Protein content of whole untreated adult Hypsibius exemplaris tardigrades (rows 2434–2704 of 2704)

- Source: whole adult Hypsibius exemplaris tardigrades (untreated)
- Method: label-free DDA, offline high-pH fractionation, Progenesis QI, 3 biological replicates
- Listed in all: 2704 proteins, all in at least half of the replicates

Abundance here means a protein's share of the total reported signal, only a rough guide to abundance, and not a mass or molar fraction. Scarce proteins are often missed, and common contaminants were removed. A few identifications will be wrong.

Rank,Gene,Protein id,Protein,Amount (ppm),Found in
2434,BV898_03881,A0A1W0X3Z5,Thymidine phosphorylase,3.3,3/3
2435,BV898_06203,A0A1W0WXQ2,MFS transporter,3.3,3/3
2436,BV898_04144,A0A1W0X3C3,Regulator of microtubule dynamics protein 1,3.3,3/3
2437,BV898_09881,A0A1W0WL75,Serine--tRNA ligase,3.3,3/3
2438,BV898_12553,A0A1W0WDF3,THAP-type domain-containing protein,3.2,3/3
2439,BV898_06717,A0A1W0WVX0,CLIP1_ZNF domain-containing protein,3.2,3/3
2440,BV898_04186,A0A1W0X391,Secreted protein,3.2,3/3
2441,BV898_12061,A0A1W0WEW2,Putative Chymotrypsinogen B,3.2,3/3
2442,BV898_08255,A0A1W0WR03,Putative Nuclear hormone receptor FTZ-F1,3.2,3/3
2443,BV898_06690,A0A1W0WVT5,Putative Exportin-5,3.1,3/3
2444,BV898_07643,A0A1W0WSU5,Putative 28S rRNA (Cytosine-C(5))-methyltransferase,3.1,3/3
2445,BV898_00993,A0A1W0XCY7,Phospholipase ABHD3,3.1,3/3
2446,BV898_04825,A0A1W0X1K1,Urease accessory protein G,3.1,3/3
2447,BV898_01792,A0A1W0XAB0,Lysosomal associated membrane protein 2,3.1,3/3
2448,BV898_12027,A0A1W0WF42,RRM domain-containing protein,3.1,3/3
2449,BV898_01354,A0A1W0XB83,RRM domain-containing protein,3.1,3/3
2450,BV898_09195,A0A1W0WN91,Receptor protein serine/threonine kinase,3.1,3/3
2451,BV898_02309,A0A1W0X9H4,Plexin-A1,3,3/3
2452,BV898_12497,A0A1W0WDJ8,Putative Prosaposin,3,3/3
2453,BV898_12480,A0A1W0WDI9,DUF2807 domain-containing protein,3,3/3
2454,BV898_11693,A0A1W0WFZ8,Putative Thioredoxin-related transmembrane protein 1,3,3/3
2455,BV898_00241,A0A1W0XF75,Putative RNA-binding protein Luc7-like 1,3,3/3
2456,BV898_08766,A0A1W0WPQ2,Putative Exosome complex component RRP4,3,3/3
2457,BV898_13567,A0A1W0WAE7,Protein kinase domain-containing protein,3,3/3
2458,BV898_02542,A0A1W0X7R7,Pleiotropic regulator 1,3,3/3
2459,BV898_01500,A0A1W0XA82,Putative Phosducin-like protein,3,3/3
2460,BV898_02227,A0A1W0X907,Pyridine nucleotide-disulfide oxidoreductase domain-containing protein 2,3,3/3
2461,BV898_06481,A0A1W0WWB0,GOLGA2L5 domain-containing protein,2.9,3/3
2462,BV898_02291,A0A1W0X980,Putative Gamma-interferon-inducible lysosomal thiol reductase,2.9,3/3
2463,BV898_13854,A0A1W0W9K1,Putative Thiosulfate sulfurtransferase,2.9,3/3
2464,BV898_10108,A0A1W0WKL5,ATP-binding cassette sub-family A member 1,2.9,3/3
2465,BV898_12001,A0A1W0WF21,"Ubiquinone biosynthesis O-methyltransferase, mitochondrial",2.9,3/3
2466,BV898_10705,A0A1W0WIX0,Nuclear RNA export factor 1,2.9,3/3
2467,BV898_05006,A0A1W0X0D9,CCHC-type domain-containing protein,2.9,3/3
2468,BV898_14019,A0A1W0W8Z6,F-box/LRR-repeat protein 20,2.9,3/3
2469,BV898_07431,A0A1W0WTY3,Angiotensin-converting enzyme,2.8,3/3
2470,BV898_03469,A0A1W0X5J4,Nuclear factor of activated T-cells 5,2.8,3/3
2471,BV898_00196,A0A1W0XF90,"Putative 39S ribosomal protein L40, mitochondrial",2.8,3/3
2472,BV898_13553,A0A1W0WAI9,5'-nucleotidase domain-containing protein 3,2.8,3/3
2473,BV898_11889,A0A1W0WFE0,Putative RalBP1-associated Eps domain-containing protein 1,2.8,3/3
2474,BV898_01296,A0A1W0XB98,Serine/threonine-protein phosphatase 2A 56 kDa regulatory subunit delta isoform,2.8,3/3
2475,BV898_03431,A0A1W0X508,Protein arginine N-methyltransferase 3,2.8,3/3
2476,BV898_03477,A0A1W0X5Q7,HMG box domain-containing protein,2.8,3/3
2477,BV898_00148,A0A1W0XEY3,Metalloendopeptidase,2.7,3/3
2478,BV898_01705,A0A1W0XAS9,Rho-related GTP-binding protein RhoA-A,2.7,3/3
2479,BV898_02184,A0A1W0X8L1,RRM domain-containing protein,2.6,3/3
2480,BV898_13141,A0A1W0WBN7,Cytochrome P450 2U1,2.6,3/3
2481,BV898_00939,A0A1W0XCP7,Nucleoporin p58/p45,2.6,3/3
2482,BV898_05749,A0A1W0WYI7,HBS1-like protein,2.6,3/3
2483,BV898_05080,A0A1W0X0M2,Hexosyltransferase,2.6,3/3
2484,BV898_06619,A0A1W0WW00,Putative RNA-binding protein 28,2.6,3/3
2485,BV898_00319,A0A1W0XFE0,Putative SH3 domain-containing kinase-binding protein 1,2.6,3/3
2486,BV898_00962,A0A1W0XD05,Putative U3 small nucleolar RNA-associated protein 14-like protein A,2.6,3/3
2487,BV898_14147,A0A1W0W8N6,Glyco_hydro_114 domain-containing protein,2.5,3/3
2488,BV898_02560,A0A1W0X7Q1,Protein FAM114A2,2.5,3/3
2489,BV898_09327,A0A1W0WMS7,Anamorsin homolog,2.5,3/3
2490,BV898_00253,A0A1W0XFI6,"ATP-binding cassette sub-family B member 10, mitochondrial",2.5,3/3
2491,BV898_00660,A0A1W0XE33,Mitogen-activated protein kinase kinase kinase 15,2.5,3/3
2492,BV898_10180,A0A1W0WKK4,Selenium-binding protein 1,2.5,3/3
2493,BV898_07990,A0A1W0WRP4,Arylsulfatase B,2.5,3/3
2494,BV898_07756,A0A1W0WSL1,Carboxypeptidase B,2.5,3/3
2495,BV898_11421,A0A1W0WGW7,Very-long-chain (3R)-3-hydroxyacyl-CoA dehydratase,2.5,3/3
2496,BV898_08728,A0A1W0WPL0,HTH_Tnp_Tc3_2 domain-containing protein,2.5,3/3
2497,BV898_02233,A0A1W0X911,Thioredoxin-related transmembrane protein 2,2.5,3/3
2498,BV898_03714,A0A1W0X4K6,Trafficking protein particle complex subunit,2.5,3/3
2499,BV898_03244,A0A1W0X638,Ras-related,2.5,3/3
2500,BV898_12069,A0A1W0WEN9,Putative Oxidoreductase HTATIP2,2.4,3/3
2501,BV898_00928,A0A1W0XCZ8,Transcription initiation factor TFIID subunit 6,2.4,3/3
2502,BV898_13627,A0A1W0WA42,AP complex subunit sigma,2.4,3/3
2503,BV898_10281,A0A1W0WKA9,Isoamyl acetate-hydrolyzing esterase 1 homolog,2.4,3/3
2504,BV898_13768,A0A1W0W9T2,tRNA (guanine-N(7)-)-methyltransferase,2.4,3/3
2505,BV898_09293,A0A1W0WN36,Putative Biogenesis of lysosome-related organelles complex 1 subunit 2,2.4,3/3
2506,BV898_11280,A0A1W0WH92,Phosphorylated adapter RNA export protein,2.4,3/3
2507,BV898_01336,A0A1W0XBD9,ATP synthase mitochondrial F1 complex assembly factor 2,2.4,3/3
2508,BV898_12757,A0A1W0WCR2,EH domain-binding protein 1,2.4,3/3
2509,BV898_11961,A0A1W0WF93,Procollagen-lysine 5-dioxygenase,2.4,3/3
2510,BV898_13733,A0A1W0W9W7,Cactin,2.4,3/3
2511,BV898_09133,A0A1W0WNP6,RRM domain-containing protein,2.4,3/3
2512,BV898_01225,A0A1W0XC86,"Malonyl-CoA decarboxylase, mitochondrial",2.3,3/3
2513,BV898_05580,A0A1W0WZA0,Dimer_Tnp_hAT domain-containing protein,2.3,3/3
2514,BV898_07391,A0A1W0WTP5,"Putative 39S ribosomal protein L13, mitochondrial",2.3,3/3
2515,BV898_11276,A0A1W0WH77,Putative YEATS domain-containing protein 4,2.3,3/3
2516,BV898_03787,A0A1W0X448,AarF domain-containing protein kinase 4,2.2,3/3
2517,BV898_08910,A0A1W0WPB6,Diphthine--ammonia ligase,2.2,3/3
2518,BV898_01371,A0A1W0XBZ6,Putative WSCD family member,2.2,3/3
2519,BV898_05918,A0A1W0WY44,Putative Tudor domain-containing protein 3,2.2,3/3
2520,BV898_06901,A0A1W0WV19,Oxysterol-binding protein,2.2,3/3
2521,BV898_03023,A0A1W0X6M7,von Willebrand factor A domain-containing protein 5A,2.2,3/3
2522,BV898_12597,A0A1W0WDC5,Putative Histone deacetylase 6,2.2,3/3
2523,BV898_01316,A0A1W0XBB6,Putative Interferon regulatory factor 2-binding protein-like B,2.2,3/3
2524,BV898_02688,A0A1W0X866,Ubiquitin carboxyl-terminal hydrolase 12A,2.2,3/3
2525,BV898_11372,A0A1W0WGR7,ADAM 17-like protease,2.1,3/3
2526,BV898_08451,A0A1W0WQN4,"Protein PTCD3-like protein, mitochondrial",2.1,3/3
2527,BV898_02584,A0A1W0X7S1,Oxidative stress-induced growth inhibitor 2,2.1,3/3
2528,BV898_07728,A0A1W0WSH5,Mediator of RNA polymerase II transcription subunit 14,2.1,3/3
2529,BV898_04963,A0A1W0X174,Putative Stromal cell-derived factor 2,2.1,3/3
2530,BV898_04669,A0A1W0X1V6,Cytosolic Fe-S cluster assembly factor NUBP2 homolog,2.1,3/3
2531,BV898_00918,A0A1W0XCY9,Exocyst complex component 3,2.1,3/3
2532,BV898_12307,A0A1W0WE10,Putative Sequestosome-1,2.1,3/3
2533,BV898_02529,A0A1W0X8D6,Protein phosphatase inhibitor 2,2,3/3
2534,BV898_07156,A0A1W0WU79,ADP-ribosylation factor 6,2,3/3
2535,BV898_18356,OWA54118,,2,3/3
2536,BV898_06480,A0A1W0WWB7,Golgin subfamily A member 2-like,2,3/3
2537,BV898_12133,A0A1W0WEV6,Alpha-galactosidase,2,3/3
2538,BV898_05720,A0A1W0WYG0,Dynactin subunit 6,2,3/3
2539,LSM8,A0A1W0WEL6,U6 snRNA-associated Sm-like protein LSm8,2,3/3
2540,BV898_03158,A0A1W0X6J5,Multidrug resistance protein 1,2,3/3
2541,BV898_13574,A0A1W0WAF9,Splicing factor U2AF 26 kDa subunit,2,3/3
2542,BV898_08391,A0A1W0WQM5,5'-deoxynucleotidase HDDC2,2,3/3
2543,BV898_08986,A0A1W0WNW2,"Putative CDGSH iron-sulfur domain-containing protein 3, mitochondrial",2,3/3
2544,BV898_08988,A0A1W0WNN9,Actin-related protein 8,2,3/3
2545,BV898_13012,A0A1W0WBV6,Carotenoid isomerooxygenase,2,3/3
2546,BV898_07472,A0A1W0WTJ0,Transmembrane protein 230,2,3/3
2547,BV898_04744,A0A1W0X1D6,RRM domain-containing protein,2,3/3
2548,BV898_06288,A0A1W0WX21,TBC1 domain family member 24,1.9,3/3
2549,BV898_06165,A0A1W0WXH7,Histone deacetylase 6,1.9,3/3
2550,BV898_02076,A0A1W0X9Q2,Putative Mitogen-activated protein kinase kinase kinase 4,1.9,3/3
2551,BV898_09493,A0A1W0WMC4,"Putative DOPA 4,5-dioxygenase",1.9,3/3
2552,BV898_07725,A0A1W0WSI0,Probable cytosolic iron-sulfur protein assembly protein CIAO1 homolog,1.9,3/3
2553,BV898_10117,A0A1W0WKK5,Putative Cleavage stimulation factor subunit 2,1.9,3/3
2554,BV898_01401,A0A1W0XC23,P53 domain-containing protein,1.9,3/3
2555,BV898_01082,A0A1W0XD46,PHD-type domain-containing protein,1.9,3/3
2556,BV898_00141,A0A1W0XEV3,Protein pygopus,1.9,3/3
2557,BV898_12891,A0A1W0WCI6,ZP domain-containing protein,1.8,3/3
2558,BV898_00516,A0A1W0XDN0,BTB domain-containing protein,1.8,3/3
2559,BV898_01346,A0A1W0XBF5,Non-specific serine/threonine protein kinase,1.8,3/3
2560,BV898_08131,A0A1W0WRM6,Urb2 domain-containing protein,1.8,3/3
2561,BV898_06270,A0A1W0WX12,Sodium-coupled neutral amino acid transporter 9-like protein,1.8,3/3
2562,BV898_05664,A0A1W0WYU6,Putative 26S proteasome non-ATPase regulatory subunit 10,1.8,3/3
2563,BV898_10535,A0A1W0WJB6,Protein-serine/threonine phosphatase,1.8,3/3
2564,BV898_06542,A0A1W0WW45,Putative Low-density lipoprotein receptor-related protein 4,1.8,3/3
2565,BV898_00923,A0A1W0XCK9,Calponin-homology (CH) domain-containing protein,1.8,3/3
2566,BV898_01873,A0A1W0XAB1,Ubiquitin-conjugating enzyme E2 Q2,1.8,3/3
2567,BV898_01551,A0A1W0XAD1,Cytosolic Fe-S cluster assembly factor NARFL,1.7,3/3
2568,BV898_13486,A0A1W0WAP4,Actin-related protein 5,1.7,3/3
2569,A0A0U3AAD6,A0A0U3AAD6,Putative Luc7-like protein 3,1.7,3/3
2570,BV898_13966,A0A1W0W987,HOOK_N domain-containing protein,1.7,3/3
2571,BV898_10044,A0A1W0WKQ1,Palmitoyltransferase,1.7,3/3
2572,BV898_13644,A0A1W0WA54,Putative Mediator of RNA polymerase II transcription subunit 17,1.6,3/3
2573,BV898_14165,A0A1W0W8I1,Chitinase,1.6,3/3
2574,BV898_08966,A0A1W0WP21,Putative Arylacetamide deacetylase,1.6,3/3
2575,BV898_09798,A0A1W0WLE7,Rab proteins geranylgeranyltransferase component A,1.6,3/3
2576,BV898_08715,A0A1W0WPL2,Unconventional myosin-IXb,1.5,3/3
2577,BV898_08082,A0A1W0WRG2,Phospholipid-transporting ATPase,1.5,3/3
2578,BV898_02391,A0A1W0X8C0,FGGY carbohydrate kinase domain-containing protein,1.5,3/3
2579,BV898_11329,A0A1W0WH23,Trafficking protein particle complex subunit,1.5,3/3
2580,BV898_06596,A0A1W0WVY1,Uncharacterized protein,1.5,3/3
2581,BV898_11495,A0A1W0WGD1,Rab5-interacting protein,1.5,3/3
2582,BV898_13899,A0A1W0W9F4,Calbindin-32,1.5,3/3
2583,BV898_08214,A0A1W0WRG6,Putative Zinc finger protein 598,1.5,3/3
2584,BV898_12885,A0A1W0WCB0,"DNA-directed RNA polymerases I, II, and III subunit RPABC5",1.4,3/3
2585,BV898_04042,A0A1W0X3Y3,Putative Sphingomyelin phosphodiesterase 4,1.4,3/3
2586,BV898_13488,A0A1W0WAI4,LETM1 domain-containing protein,1.4,3/3
2587,BV898_09344,A0A1W0WMR0,Glycosylphosphatidylinositol anchor attachment 1 protein,1.4,3/3
2588,BV898_02221,A0A1W0X983,AB hydrolase-1 domain-containing protein,1.4,3/3
2589,BV898_14035,A0A1W0W904,THAP-type domain-containing protein,1.4,3/3
2590,BV898_03817,A0A1W0X4B4,LHC domain-containing protein,1.4,3/3
2591,BV898_02078,A0A1W0X9B9,Carboxypeptidase inhibitor,1.4,3/3
2592,BV898_00892,A0A1W0XCK6,Fibrillin-1,1.4,3/3
2593,BV898_01994,A0A1W0X921,Cullin-5,1.4,3/3
2594,BV898_12450,A0A1W0WDR6,Angio-associated migratory cell protein,1.4,3/3
2595,BV898_10478,A0A1W0WJN9,Core histone macro-H2A.1,1.3,3/3
2596,BV898_02593,A0A1W0X7T1,"28S ribosomal protein S31, mitochondrial",1.3,3/3
2597,BV898_11050,A0A1W0WHX5,Tyrosine-protein phosphatase non-receptor type,1.3,3/3
2598,BV898_03719,A0A1W0X3T9,Dynamin_N domain-containing protein,1.3,3/3
2599,BV898_13341,A0A1W0WB34,Putative Transcription initiation factor TFIID subunit 4,1.3,3/3
2600,BV898_10972,A0A1W0WHZ2,EGF-like domain-containing protein,1.3,3/3
2601,BV898_12427,A0A1W0WDM6,HAUS augmin-like complex subunit 6,1.3,3/3
2602,BV898_10660,A0A1W0WIX3,Putative RILP-like protein-like protein,1.3,3/3
2603,BV898_01672,A0A1W0XBC5,BMERB domain-containing protein,1.3,3/3
2604,BV898_10481,A0A1W0WJI5,Transcription elongation factor,1.2,3/3
2605,BV898_03738,A0A1W0X428,RING-type E3 ubiquitin transferase,1.2,3/3
2606,BV898_09200,A0A1W0WND0,WWE domain-containing protein,1.2,3/3
2607,BV898_08076,A0A1W0WRE8,TORC_N domain-containing protein,1.2,3/3
2608,BV898_09222,A0A1W0WNC4,G_PROTEIN_RECEP_F1_2 domain-containing protein,1.2,3/3
2609,BV898_13958,A0A1W0W9B0,L-aminoadipate-semialdehyde dehydrogenase-phosphopantetheinyl transferase,1.2,3/3
2610,BV898_04729,A0A1W0X1Q3,Ig-like domain-containing protein,1.1,3/3
2611,BV898_01666,A0A1W0XAP6,Histone H2A,1.1,3/3
2612,BV898_04845,A0A1W0X0W1,Tetratricopeptide repeat protein 39B,1.1,3/3
2613,BV898_04738,A0A1W0X1D7,Rap1 GTPase-GDP dissociation stimulator 1-B,1.1,3/3
2614,BV898_10588,A0A1W0WJ18,Rab3 GTPase-activating protein catalytic subunit,1,3/3
2615,BV898_09568,A0A1W0WM43,Mitochondrial fission factor,1,3/3
2616,BV898_13883,A0A1W0W9I1,DENN domain-containing protein 4C,1,3/3
2617,BV898_02524,A0A1W0X8E6,Small ribosomal subunit protein mS26,1,3/3
2618,BV898_08395,A0A1W0WQH6,Glutamate--cysteine ligase,1,3/3
2619,BV898_02563,A0A1W0X845,Putative PIH1 domain-containing protein 1,1,3/3
2620,BV898_03219,A0A1W0X639,Protein sleepless,1,3/3
2621,BV898_06305,A0A1W0WX74,CUB domain-containing protein,1,3/3
2622,BV898_01616,A0A1W0XAJ9,Histone H2A,1,3/3
2623,BV898_00159,A0A1W0XEX1,Putative Peptidyl-prolyl cis-trans isomerase NIMA-interacting 1,1,3/3
2624,BV898_01538,A0A1W0XAC2,Ribonucleoside-diphosphate reductase,0.99,3/3
2625,BV898_01248,A0A1W0XCQ0,Ubiquitin-60S ribosomal protein L40,0.99,3/3
2626,BV898_09711,A0A1W0WM06,Mab-21 domain-containing protein,0.97,3/3
2627,BV898_13252,A0A1W0WBA6,"Putative 39S ribosomal protein L24, mitochondrial",0.97,3/3
2628,BV898_08170,A0A1W0WRC8,MOB kinase activator-like 4,0.97,3/3
2629,BV898_08306,A0A1W0WR54,"ATP-binding cassette sub-family B member 8, mitochondrial",0.95,3/3
2630,BV898_09432,A0A1W0WMJ8,RNA cytidine acetyltransferase,0.93,3/3
2631,BV898_01995,A0A1W0X9F9,Replication factor C subunit 5,0.92,3/3
2632,BV898_01759,A0A1W0X9K3,60S ribosomal protein L29,0.92,3/3
2633,BV898_09187,A0A1W0WN84,HIG1 domain-containing protein,0.89,3/3
2634,BV898_12824,A0A1W0WCL1,ATP-grasp domain-containing protein,0.89,3/3
2635,BV898_01555,A0A1W0XAH1,LigB domain-containing protein,0.84,3/3
2636,BV898_05291,A0A1W0WZW4,Cleavage and polyadenylation specificity factor subunit 3,0.83,3/3
2637,BV898_01615,A0A1W0X0G8,Histone H2B,0.81,3/3
2638,BV898_01567,A0A1W0XAF2,Exocyst complex component 1,0.79,3/3
2639,BV898_05956,A0A1W0WXK7,ANK_REP_REGION domain-containing protein,0.76,3/3
2640,BV898_03128,A0A1W0X6Z1,Amino_oxidase domain-containing protein,0.75,3/3
2641,BV898_06958,A0A1W0WUM1,Protein kinase domain-containing protein,0.75,3/3
2642,BV898_03168,A0A1W0X5Q0,Unconventional myosin-Id,0.73,3/3
2643,BV898_00915,A0A1W0XCT7,Nucleolar complex protein 4-like protein B,0.72,3/3
2644,BV898_01050,A0A1W0XDC8,Pre-mRNA-splicing factor SPF27,0.71,3/3
2645,BV898_10503,A0A1W0WJ71,THO complex subunit 3,0.67,3/3
2646,BV898_01799,A0A1W0X9P5,Double-strand break repair protein MRE11,0.66,3/3
2647,BV898_00581,A0A1W0XDT8,Complexin-1,0.64,3/3
2648,BV898_09667,A0A1W0WM39,UPF0390 protein,0.64,3/3
2649,BV898_08799,A0A1W0WPK8,cAMP-dependent protein kinase type I-alpha regulatory subunit,0.64,3/3
2650,BV898_02256,A0A1W0X932,"alpha-1,2-Mannosidase",0.63,3/3
2651,BV898_14169,A0A1W0W8J7,Cystatin domain-containing protein,0.63,3/3
2652,BV898_05825,A0A1W0WYI1,Putative Serine/threonine-protein kinase 11-interacting protein,0.63,3/3
2653,BV898_11540,A0A1W0WGH8,Midasin,0.62,3/3
2654,BV898_08407,A0A1W0WQP5,Myotubularin-related protein 9,0.61,3/3
2655,BV898_11678,A0A1W0WG52,Trichohyalin,0.61,3/3
2656,BV898_12437,A0A1W0WDN6,Protein phosphatase methylesterase 1,0.61,3/3
2657,BV898_13340,A0A1W0WB38,Putative Programmed cell death protein 5,0.6,3/3
2658,BV898_07466,A0A1W0WTF0,Putative Atrial natriuretic peptide-converting enzyme,0.57,3/3
2659,CAHS 77611,P0CU44,Cytosolic-abundant heat soluble protein 77611,0.56,3/3
2660,BV898_06273,A0A1W0WX06,HEAT repeat-containing protein 1,0.55,3/3
2661,BV898_03977,A0A1W0X3X4,Cleavage and polyadenylation specificity factor subunit 1,0.53,3/3
2662,BV898_01869,A0A1W0XA98,Homeobox protein homothorax,0.52,3/3
2663,BV898_08639,A0A1W0WPX9,Conserved oligomeric Golgi complex subunit 5,0.52,3/3
2664,BV898_05514,A0A1W0WZ41,RB1-inducible coiled-coil protein 1,0.51,3/3
2665,BV898_03948,A0A1W0X3N5,Dolichyl-diphosphooligosaccharide--protein glycosyltransferase subunit KCP2,0.43,3/3
2666,BV898_07424,A0A1W0WTQ6,HMG box domain-containing protein,0.43,3/3
2667,BV898_00438,A0A1W0XDE0,Calcium-binding mitochondrial carrier protein SCaMC-2-A,0.39,3/3
2668,BV898_08020,A0A1W0WRS4,LRRCT domain-containing protein,0.39,3/3
2669,BV898_12663,A0A1W0WDB3,N-glycanase_N domain-containing protein,0.38,3/3
2670,BV898_12321,A0A1W0WE49,IntS14 domain-containing protein,0.38,3/3
2671,BV898_09978,A0A1W0WL34,"39S ribosomal protein L54, mitochondrial",0.36,3/3
2672,BV898_10554,A0A1W0WJD1,Btz domain-containing protein,0.33,3/3
2673,BV898_09182,A0A1W0WN79,Nucleolar protein 16,0.3,3/3
2674,BV898_07528,A0A1W0WT03,ANK_REP_REGION domain-containing protein,0.3,3/3
2675,BV898_11959,A0A1W0WF58,Putative Caspase-2,0.29,3/3
2676,BV898_09352,A0A1W0WMS1,Putative Ras-specific guanine nucleotide-releasing factor RalGPS1,0.29,3/3
2677,BV898_05540,A0A1W0WZA4,Putative RNA-binding protein 26,0.27,3/3
2678,BV898_01348,A0A1W0XB78,Ankyrin repeat domain-containing protein 17,0.27,3/3
2679,BV898_11819,A0A1W0WFH8,Putative E3 ubiquitin-protein ligase Zswim2,0.26,3/3
2680,BV898_06809,A0A1W0WVE8,Putative Skp1-related protein,0.26,3/3
2681,BV898_10453,A0A1W0WJK5,Putative Low molecular weight phosphotyrosine protein phosphatase,0.25,3/3
2682,BV898_02988,A0A1W0X5R4,U3 small nucleolar RNA-associated protein 6-like protein,0.24,3/3
2683,BV898_10646,A0A1W0WIS6,Peroxin-19,0.22,3/3
2684,BV898_04719,A0A1W0X1P4,IQ domain-containing protein D,0.22,3/3
2685,BV898_02414,A0A1W0X802,Ectonucleotide pyrophosphatase/phosphodiesterase family member 1,0.22,3/3
2686,BV898_00826,A0A1W0XCC8,"Arf-GAP with SH3 domain, ANK repeat and PH domain-containing protein 1",0.2,3/3
2687,BV898_12013,A0A1W0WF14,C2H2-type domain-containing protein,0.2,3/3
2688,BV898_09631,A0A1W0WMG9,"2',3'-cyclic-nucleotide 3'-phosphodiesterase",0.18,3/3
2689,BV898_02528,A0A1W0X8E3,Putative Abl interactor 1,0.18,3/3
2690,BV898_05604,A0A1W0WYM6,TFIIS N-terminal domain-containing protein,0.17,3/3
2691,BV898_04046,A0A1W0X3S0,Protein FRG1,0.13,3/3
2692,BV898_12646,A0A1W0WD13,Charged multivesicular body protein 1b,0.11,3/3
2693,BV898_10360,A0A1W0WK42,Liprin-alpha-1,0.098,3/3
2694,BV898_11430,A0A1W0WGI6,Protein sidekick-2,0.078,3/3
2695,BV898_10548,A0A1W0WJI9,Putative Calcium and integrin-binding protein 1,0.069,3/3
2696,BV898_03708,A0A1W0X3Z0,TATA element modulatory factor,0.043,3/3
2697,BV898_10699,A0A1W0WIT6,BTB domain-containing protein,0.039,3/3
2698,BV898_10712,A0A1W0WIP1,Tetraspanin,0.039,2/3
2699,BV898_12239,A0A1W0WE51,Periodic tryptophan protein 1-like protein,0.039,3/3
2700,BV898_00864,A0A1W0XCG2,PDZ domain-containing protein,0.027,3/3
2701,BV898_05304,A0A1W0X057,EH domain-containing protein,0.024,3/3
2702,BV898_06453,A0A1W0WW92,"Myosin light chain kinase, smooth muscle",0.021,2/3
2703,BV898_07376,A0A1W0WTN4,Exocyst complex component 2,0.016,2/3
2704,BV898_13721,A0A1W0W9W9,Putative Uridine diphosphate glucose pyrophosphatase,0.015,3/3